== BV898_11944 – Nuclear migration protein nudC, Hypsibius exemplaris ==

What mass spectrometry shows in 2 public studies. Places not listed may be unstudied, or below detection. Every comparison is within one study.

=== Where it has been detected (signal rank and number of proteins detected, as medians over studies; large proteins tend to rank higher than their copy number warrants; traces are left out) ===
whole body	rank 1100 of 1700 (1 study)
whole organism	rank 1500 of 2700 (1 study)

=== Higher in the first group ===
whole adult Hypsibius exemplaris tardigrades; 500 Gy gamma irradiation with 18 h recovery vs untreated: 4.6-fold (n=3)